# TIAL1 (TIA1 cytotoxic granule associated RNA binding protein like 1), Macaca fascicularis

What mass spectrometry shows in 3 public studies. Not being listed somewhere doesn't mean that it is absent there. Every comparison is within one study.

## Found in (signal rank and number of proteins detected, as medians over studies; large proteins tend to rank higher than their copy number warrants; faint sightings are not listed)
- cerebral cortex; rank 2500 of 5300 (1 study)
- liver; rank 2300 of 4300 (1 study)
- spinal cord; rank 3100 of 5200 (1 study)

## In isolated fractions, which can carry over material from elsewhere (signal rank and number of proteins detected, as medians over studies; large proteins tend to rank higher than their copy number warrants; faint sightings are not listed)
- cerebral cortex, synaptosomes; rank 2200 of 7900 (1 study)